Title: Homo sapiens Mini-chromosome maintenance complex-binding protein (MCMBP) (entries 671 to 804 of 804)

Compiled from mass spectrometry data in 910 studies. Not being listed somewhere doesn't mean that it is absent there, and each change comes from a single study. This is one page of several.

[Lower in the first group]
  human Ff-I01 iPSCs differentiated into hepatocyte-like cells in 2D culture | day 13 of differentiation vs day 0 iPSCs | 7.3× (n=3); this study has 2 more such comparisons
  human K029A melanoma cells | pitavastatin (24 h) vs DMSO, in BRAF-inhibitor resistant cells | 1.5× (n=3)
  human K562 cells with SNORD98 gene inactivated | PMA vs untreated, in SNORD98-inactivated cells | 1.6× (n=4)
  human K562 cells with SNORD91A gene inactivated | PMA vs untreated, in SNORD91A-inactivated cells | 1.8× (n=4)
  immortalized human KM155C25 skeletal muscle satellite cells | differentiation day 1 (24 h) vs proliferating myoblasts (day -1) | 1.4× (n=3)
  immortalized human KM155C25 skeletal muscle satellite cells | differentiation day 2 (48 h) vs proliferating myoblasts (day -1) | 1.6× (n=3)
  immortalized human KM155C25 skeletal muscle satellite cells | differentiation day 3 (72 h) vs proliferating myoblasts (day -1) | 1.9× (n=3)
  immortalized human KM155C25 skeletal muscle satellite cells | differentiation day 4 (96 h) vs proliferating myoblasts (day -1) | 2× (n=3)
  human LNCaP prostate cancer cells vs human RWPE-1 benign prostate epithelial cells | LNCaP prostate cancer cells vs benign RWPE-1 cells, both in MEM | 1.6× (n=3)
  human LNCaP cells grown in charcoal-stripped serum medium | 10 nM R1881 vs ethanol vehicle | 2.1× (n=3)
  human LNCaP cells | compound T (48 h) vs DMSO | 2.5× (n=3)
  human LUHMES cells differentiated towards neurons in culture | day 15 of differentiation vs day 0, wild type | 3.7× (n=3)
  human MCF10A cells | TGF-β1 (10 days) vs untreated | 1.6× (n=2)
  human MDA-MB-231 breast cancer cells | palbociclib (7 days) vs DMSO, in serum-containing medium | 3.2× (n=2)
  human MDA-MB-231 breast cancer cells | palbociclib (7 days) vs DMSO, serum-free medium for the last 24 h | 2.7× (n=3)
  serum-free culture medium of human MDA-MB-231 breast cancer cells | palbociclib (7 days) vs DMSO | 2.7× (n=3)
  human MDA-MB-231 triple-negative breast cancer cells | radioresistant vs parental (radiosensitive) | 1.5× (n=3)
  Mel-167 circulating melanoma tumor cell line with doxycycline-inducible CTTN shRNA | doxycycline-induced CTTN knockdown vs uninduced | 1.7× (n=3)
  human MHH-ES-1 Ewing sarcoma cells with doxycycline-inducible EWSR1-FLI1 shRNA | doxycycline-induced EWSR1-FLI1 knockdown vs untreated | 2.7× (n=3)
  human MM.1S multiple myeloma cells | palbociclib (24 h) vs DMSO | 1.7× (n=2)
  human MM.1S multiple myeloma cells | YKL-06-102 (24 h) vs DMSO | 1.5× (n=2)
  primary human myotubes differentiated in culture from skeletal muscle myoblasts in serum-free medium | IGF1 supplementation vs none, day 10 of differentiation | 2.1× (n=4)
  primary human myotubes differentiated in culture from skeletal muscle myoblasts in serum-free medium | day 10 vs day 1 of differentiation, without IGF1 | 1.6× (n=4)
  primary human myotubes differentiated in culture from skeletal muscle myoblasts in serum-free medium | day 10 vs day 1 of differentiation, with IGF1 | 2.9× (n=4)
  human high-grade serous ovarian cancer cells | BCL2 inhibitor (72 h) vs DMSO | 4× (n=3)
  human high-grade serous ovarian cancer cells | MEK inhibitor (72 h) vs DMSO | 1.8× (n=3)
  human PANC-1 pancreatic cancer cells | RMC-7977 (168 h) vs DMSO | 1.9× (n=3)
  pancreatic cells differentiated in vitro from human embryonic stem cell line HUES8 | day 59 duct-like organoids vs day 13 pancreatic progenitors | 2.1× (n=3)
  human PC3 prostate cancer cells vs human RWPE-1 benign prostate epithelial cells | PC3 prostate cancer cells vs benign RWPE-1 cells, both in MEM | 3.9× (n=3)
  human PC3 cells | compound T (48 h) vs DMSO | 2.4× (n=3)
  human RD-ES Ewing sarcoma cells with doxycycline-inducible EWSR1-FLI1 shRNA | doxycycline-induced EWSR1-FLI1 knockdown vs untreated | 1.7× (n=3)
  human ReNcell neural stem cells differentiated into neurons | day 3 vs day 0 of neuronal induction, 2D culture | 2.4× (n=2)
  human ReNcell neural stem cells differentiated into neurons | day 8 vs day 0 of neuronal induction, 2D culture | 2.4× (n=2)
  human ReNcell neural stem cells differentiated into neurons | day 18 vs day 0 of neuronal induction, 2D culture | 2.9× (n=2)
  human ReNcell neural stem cells differentiated into neurons | day 3 vs day 0 of neuronal induction, 3D culture | 1.4× (n=2)
  human RPE1 cells arrested in G1 with palbociclib | palbociclib 6 days vs 2 days | 1.4× (n=3)
  human RPE1 cells arrested in G1 with palbociclib | palbociclib alone (enlarged) vs palbociclib plus Torin1 for 6 days | 1.4× (n=3)
  human SH-SY5Y neuroblastoma cells | FT671 vs DMSO, undifferentiated | 1.7× (n=3)
  human SH-SY5Y neuroblastoma cells | retinoic acid in 10% FBS for 6 days vs undifferentiated | 2.1× (n=3)
  human SH-SY5Y neuroblastoma cells | retinoic acid then retinoic acid plus TPA in 10% FBS for 6 days vs undifferentiated | 2× (n=3)
  human SH-SY5Y neuroblastoma cells | differentiation for 10 days vs undifferentiated, wild type | 3.4× (n=3)
  patient-derived SU-DIPGXIII diffuse midline glioma cells | FB23-2 (8 µM, 24 h) vs DMSO | 3.6× (n=3)
  human SW620 colorectal cancer cells | oxaliplatin vs untreated, both with scramble siRNA | 12× (n=3)
  human SW620 colorectal cancer cells | oxaliplatin vs untreated, both with OGT knockdown | quantified only in siOGT (n=3)
  PMA-differentiated human THP-1 macrophages vs human THP-1 cells | PMA-differentiated M0 macrophages vs undifferentiated THP-1 monocytes | 1.9× (n=3)
  human U2OS osteosarcoma cells | Nutlin-3a (24 h) vs DMSO, in RFX7 knock-out cells | 1.7× (n=10)
  human WaGa Merkel cell carcinoma cells | TA shRNA knockdown vs no knockdown, both with doxycycline for 9 days | 1.9× (n=3)
  human WI-38 fibroblast cells | aging vs control | 4.4×

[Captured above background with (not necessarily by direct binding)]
  glutathione-Sepharose pull-downs from human 293T cell lysate | GST-Spike tail (1237-1273) pull-down vs GST alone | 6.4× (n=3)
  RIME pull-downs from human 42D enzalutamide-resistant prostate cancer cells | ARNTL pull-down vs IgG, enzalutamide-resistant 42D cells | 2.8× (n=4)
  anti-CK1α immunoprecipitates from human cultured cells | wild-type (0 h) CK1α pull-down vs CK1α knockout | 2× (n=4)
  streptavidin pull-downs of mitochondrial fractions from human cultured cells expressing TurboID (BF) fusions | ATP5A pull-down vs mitochondrial-targeted control, empty vector, DMSO | 2.1× (n=3)
  streptavidin BioID pull-downs from human HEK293 T-REx Flp-In cells | METTL3-BirA* (C-terminal) pull-down vs BirA* alone | quantified only in METTL3 C-term (n=4)
  streptavidin BioID pull-downs from human HEK293 T-REx Flp-In cells | METTL3-BirA* (C-terminal) pull-down vs NLS-BirA* | quantified only in METTL3 C-term (n=4)
  streptavidin pull-downs of biotinylated proteins from human Flp-In T-REx 293 cells expressing FLAG-TurboID constructs | FLAG-TurboID-UPF1 vs FLAG-TurboID alone, in wild-type cells | quantified only in UPF1 WT (n=3)
  streptavidin pull-downs of biotinylated nuclear proteins from human HCT116 cells | RBM42-APEX2 pull-down vs parental control without APEX2, untreated | 9.6× (n=3)
  streptavidin pull-downs of biotinylated nuclear proteins from human HCT116 cells | RBM42-APEX2 pull-down vs parental control without APEX2, both etoposide-treated | 5.6× (n=3)
  streptavidin pull-downs from human HCT116 cells | RPN11-tag pull-down vs untagged wild-type control, both crosslinked | 2.9× (n=2)
  streptavidin pull-downs of biotinylated proteins from human HEK293 cells | APEX2-CFTR WT pull-down vs non-transfected cells | 4.1× (n=3)
  streptavidin pull-downs of biotinylated proteins from human HEK293 cells expressing split-TurboID constructs | RAB5C-SAMM50 split-TurboID vs SAMM50 C-terminal half alone, steady state | quantified only in RAB5C-SAMM50 split (n=3)
  GlcNAz click-chemistry pull-downs from human HEK293T cells | GlcNAz labeling vs no GlcNAz | 6.3× (n=3)
  anti-FLAG pull-downs from human HEK293T cells transfected with FLAG-tagged YARS1 vs anti-FLAG pull-downs from human HEK293T cells transfected with FLAG tag only | FLAG-YARS1 pull-down vs FLAG tag alone | quantified only in FLAG-YARS1 (n=3)
  streptavidin pull-downs from lysates of human HEK293T cells | CQ83 probe vs no probe | 2× (n=2, technical repeats)
  streptavidin pull-downs of biotinylated proteins from human HEK293T cells expressing miniTurbo fusions | MAFG miniTurbo pull-down (DMSO) vs NLS-miniTurbo control | 33× (n=2)
  RNA-binding protein pull-downs from human Jurkat T cells co-incubated with EVs from RBE cells | EV RNA-tagged pull-down vs control, 3 h co-incubation | 3.5× (n=3)
  ChIP pull-downs of crosslinked chromatin from human Jurkat cells | MYB ChIP vs IgG ChIP, both DMSO-treated | 2.1× (n=4)
  RIME pull-downs from human LNCaP prostate cancer cells | ARNTL pull-down vs IgG, cells in FBS | 2.2× (n=4)
  streptavidin pull-downs of biotinylated proteins from human MCF-10A breast epithelial cells stably expressing BioID fusions | NEK5-BioID pull-down vs empty-vector BioID | quantified only in NEK5-BioID (n=3)
  streptavidin pull-downs of APEX-biotinylated proteins from tetracycline-induced human U2OS cells under sodium arsenate stress | G3BP1-APEX vs NES-APEX pull-down, both with QUMA-1 and arsenate stress | 2× (n=4)
  streptavidin pull-downs from human U2OS Flp-In T-REx cells expressing TurboID fusions, induced with tetracycline for 24 h | TurboID-Δ133p53α pull-down vs TurboID alone | 9.5× (n=3)
  streptavidin pull-downs from human U2OS Flp-In T-REx cells expressing TurboID fusions, induced with tetracycline for 24 h | TurboID-Δ40p53α pull-down vs TurboID alone | 4.6× (n=3)

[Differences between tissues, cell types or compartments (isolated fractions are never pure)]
  Homo sapiens | embryonal carcinoma cells vs foreskin fibroblasts | quantified only in EC cells (n=3)
  Homo sapiens CD4+ T cells | nucleus vs cytosol, resting cells | 2.8× lower (n=3)
  Homo sapiens CD4+ T cells | membrane/organelle fraction vs cytosol, resting cells | 1.8× lower (n=3)
  Homo sapiens | CD8+ T cells vs B cells | 3× higher (n=4)
  microdissected layers of human developing neocortex | cortical plate vs ventricular zone | 4.8× lower (n=4, technical repeats)
  Homo sapiens cultured cells | nucleus vs cytoplasm in mock-infected cells | 40× lower (n=4)
  Homo sapiens | embryonic stem cells vs foreskin fibroblasts | quantified only in hESCs (n=3)
  Homo sapiens | fibroblasts vs iPSCs | 1.8× lower (n=3)
  Homo sapiens | foreskin fibroblasts vs H9 embryonic stem cells | 1.3× lower (n=3)
  Homo sapiens | foreskin fibroblasts vs HS980 embryonic stem cells | 1.7× lower (n=3)
  Homo sapiens | immortalized HCMEC/D3 cells vs primary HBMVEC | 1.8× higher (n=3)
  Homo sapiens | HCT116 vs HCT15 cells, both with BSA vehicle | 1.7× higher (n=6)
  human HEK293T cells expressing cleavable epitope-tagged REEP5 | microsomes vs cell lysate | 1.4× lower (n=3)
  human HEK293T cells expressing cleavable epitope-tagged SEC61b | microsomes vs cell lysate | 1.8× lower (n=3)
  Homo sapiens | HepG2 cells vs PH5CH hepatocytes | 2.3× lower (n=3)
  Homo sapiens | Huh-7 Lunet hepatoma cells vs HEK293 cells | 9.5× lower (n=4)
  Homo sapiens | KURAMOCHI vs OVSAHO cells | 1.6× lower (n=6)
  Homo sapiens | KURAMOCHI vs NIHOVCAR3 cells | 1.6× lower (n=6)
  Homo sapiens | KURAMOCHI vs CAOV3 cells | 2.2× lower (n=6)
  Homo sapiens | MCF-7 vs HEK293 cells | 3.1× lower (n=3)
  human neural stem cells | nucleus vs whole cell input | 3.5× lower (n=4)
  human neural stem cells | nucleus vs cytosol | 4.1× lower (n=4)
  Homo sapiens | hSYN1::dTomato+ neurons vs SOX2::EGFP+ progenitors at day 40 | 1.9× lower (n=3)
  Homo sapiens | hSYN1::dTomato+ neurons vs SOX2::EGFP+ progenitors at day 60 | 1.7× lower (n=3)
  Homo sapiens | hSYN1::dTomato+ neurons vs SOX2::EGFP+ progenitors at day 90 | 1.6× lower (n=3)
  Homo sapiens | hSYN1::dTomato+ neurons vs SOX2::EGFP+ progenitors at day 120 | 1.7× lower (n=3)
  Homo sapiens | PC3 vs 22RV1 cells, both vehicle controls in full medium | 3× lower (n=2)
  Homo sapiens | skull vs pelvis | 1.6× lower (n=15)

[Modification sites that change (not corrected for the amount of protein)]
  K635 ubiquitination (GlyGly-Lys) (Q9BTE3): human A549-ACE2 cells | SARS-CoV-2 infection (24 h) vs mock | 2.3× lower (n=4)
  S154 phosphorylation (Q9BTE3): human cardiac organoids derived from pluripotent stem cells in culture | mavacamten vs DMSO control | 58× higher (n=4)
  S154 phosphorylation (Q9BTE3): human cardiac organoids derived from pluripotent stem cells in culture | nifedipine vs DMSO control | 70× higher (n=4)
  S154 phosphorylation (Q9BTE3): human OVCAR5 ovarian cancer cells | cisplatin for 24 h vs untreated, V5-CT45 cells | 1.8× lower (n=4)
  S154 phosphorylation (Q9BTE3): human retinal pigment epithelial cells | okadaic acid vs untreated | 1.3× lower (n=3)
  S154 phosphorylation (Q9BTE3): human RPE1 epithelial cells | DYRK1B-SFB overexpression (doxycycline, 36 h) vs DYRK1B control line | 2.1× lower (n=2)
  S154 phosphorylation (Q9BTE3): human RPE-1 retinal pigment epithelial cells | DYRK1A(WT)-SFB overexpression vs parental | 1.9× lower (n=4)
  S154 phosphorylation (Q9BTE3): human RPE-1 retinal pigment epithelial cells | kinase-dead DYRK1A(K188R)-SFB vs wild-type DYRK1A-SFB overexpression | 1.9× higher (n=4)
  S154 phosphorylation (Q9BTE3): differentiated human SGBS adipocytes at day 12 | 2 µM rosiglitazone vs solvent control | 1.6× lower (n=4)
  S154 phosphorylation (Q9BTE3): differentiated human SGBS adipocytes at day 12 vs human SGBS preadipocytes | differentiated adipocytes (solvent) vs preadipocytes | 2.8× higher (n=4)
  S154 phosphorylation (Q9BTE3): human SW837 colorectal cancer cells | MRTX1257 (24 h) vs DMSO | 1.3× lower (n=4)
  S154 phosphorylation (Q9BTE3): human SW837 colorectal cancer cells | MRTX1257 (72 h) vs DMSO | 1.6× lower (n=4)
  S162 phosphorylation (Q9BTE3): human OVCAR5 ovarian cancer cells | cisplatin for 24 h vs untreated, V5-CT45 cells | 2.8× higher (n=4)
  S167 phosphorylation (Q9BTE3): human BL-2 Burkitt lymphoma cells | 30 min anti-IgM stimulation vs unstimulated, both with DMSO solvent | 2.5× higher (n=2)
  S167 phosphorylation (Q9BTE3): human liver cancer cells | PIM3 overexpression vs control | 2.1× lower (n=3)
  S167 phosphorylation (Q9BTE3): human OVCAR-8 ovarian cancer cells | brigatinib (2.5 µM, 24 h) vs untreated | 1.4× lower (n=3)
  S167 phosphorylation (Q9BTE3): human skin-derived mast cells cultured from skin | SCF (30 min) vs untreated | quantified only in SCF 30 min (n=3)
  S167 phosphorylation (Q9BTE3): human skin-derived mast cells cultured from foreskin tissue | SCF (30 min) vs untreated | quantified only in SCF 30 min (n=3)
  S193 phosphorylation (Q9BTE3): human retinal pigment epithelial cells | okadaic acid vs untreated | 2.3× higher (n=3)
  S218 phosphorylation (Q9BTE3): human retinal pigment epithelial cells | okadaic acid vs untreated | 3.8× higher (n=3)
  S298 phosphorylation (Q9BTE3): human H1944 lung adenocarcinoma cells grown after hormone deprivation | hydrocortisone (2.75 µM, 48 h) vs vehicle | 2.3× higher (n=3)
  S298 phosphorylation (Q9BTE3): human NCI-H358 lung cancer cells | MRTX1257 (72 h) vs DMSO | 1.4× lower (n=4)
  S298 phosphorylation (Q9BTE3): human RPE-1 retinal pigment epithelial cells | DYRK1A(WT)-SFB overexpression vs parental | 1.5× lower (n=4)
  S298 phosphorylation (Q9BTE3): human RPE-1 retinal pigment epithelial cells | kinase-dead DYRK1A(K188R)-SFB vs wild-type DYRK1A-SFB overexpression | 1.5× higher (n=4)
  T160 phosphorylation (Q9BTE3): human NCI-H358 lung cancer cells | MRTX1257 (24 h) vs DMSO | 2.1× lower (n=4)
  T160 phosphorylation (Q9BTE3): human HCT116 cells | Salmonella infection (30 min) vs uninfected | 1.7× lower (n=3)
  T160 phosphorylation (Q9BTE3): human MIA PaCa-2 pancreatic cancer cells | MRTX1257 (24 h) vs DMSO | 2.1× lower (n=4)
  T160 phosphorylation (Q9BTE3): human PANC-1 pancreatic carcinoma cells | vvDD-IL2 vaccinia virus infection vs mock | 1.4× lower (n=4)
  T160 phosphorylation (Q9BTE3): human retinal pigment epithelial cells | USP7 inhibitor (4 h) vs untreated | 1.4× higher (n=2)
  T160 phosphorylation (Q9BTE3): human RPE-1 retinal pigment epithelial cells | DYRK1A(WT)-SFB overexpression vs parental | 2.9× lower (n=4)
  T160 phosphorylation (Q9BTE3): human RPE-1 retinal pigment epithelial cells | kinase-dead DYRK1A(K188R)-SFB vs wild-type DYRK1A-SFB overexpression | 2.8× higher (n=4)
  T160 phosphorylation (Q9BTE3): human pluripotent stem cells differentiating into cerebral organoids | 4 days vs 0 min of differentiation | 1.6× lower (n=4)
  T160 phosphorylation (Q9BTE3): human pluripotent stem cells differentiating into cerebral organoids | 8 days vs 0 min of differentiation | 1.6× lower (n=4)
  T160 phosphorylation (Q9BTE3): human SW837 colorectal cancer cells | MRTX1257 (24 h) vs DMSO | 1.6× lower (n=4)
  T160 phosphorylation (Q9BTE3): human WTC11 induced pluripotent stem cells in pluripotency medium | hypertonic shock for 5 min vs untreated control | 23× lower (n=4)